== Hmces (coatomer protein complex, subunit gamma 1) in Rattus norvegicus ==

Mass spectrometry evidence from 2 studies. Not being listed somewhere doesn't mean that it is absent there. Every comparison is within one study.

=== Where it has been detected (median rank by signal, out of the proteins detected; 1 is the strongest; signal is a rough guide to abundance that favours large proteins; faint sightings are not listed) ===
- left atrium	rank 700 of 5600 (1 study)
- right atrium	rank 710 of 5700 (1 study)
- right ventricle	rank 980 of 5300 (1 study)
- left ventricle	rank 1200 of 5400 (1 study)
- INS-1E cells	rank 6700 of 10000 (1 study)

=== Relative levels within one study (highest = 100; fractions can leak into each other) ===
- left atrium 100, right atrium 93, right ventricle 66, left ventricle 49

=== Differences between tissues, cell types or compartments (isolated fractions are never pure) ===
- heart tissue of rats; left atrium vs left ventricle: 2-fold higher (n=3)